## ROCK2 (Rho-associated protein kinase 2) in Bos taurus [Q28021]

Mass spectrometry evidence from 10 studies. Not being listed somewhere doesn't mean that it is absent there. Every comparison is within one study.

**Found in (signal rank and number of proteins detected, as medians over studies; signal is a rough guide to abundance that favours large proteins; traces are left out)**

arcuate nucleus — no. 380 of 4300 (1 study)
kidney — no. 680 of 5200 (1 study)
MDBK cells — no. 660 of 3100 (1 study)
MDBK cells (Bos taurus with Caprine alphaherpesvirus 1) — no. 690 of 3100 (1 study)
granulosa cells — no. 1200 of 4100 (1 study)
myoblasts — no. 2000 of 4800 (1 study)
blastocyst — no. 1300 of 2000 (1 study)
submandibular gland — no. 1700 of 3100 (1 study)
testis — no. 2100 of 4400 (1 study)
anterior pituitary — no. 1900 of 3800 (1 study)

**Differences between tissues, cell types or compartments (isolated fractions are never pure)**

insoluble fraction of lens cortex fiber cells from bovine lenses | outer cortex region 1 vs outer cortex region 2 | 5.4-fold higher (n=4)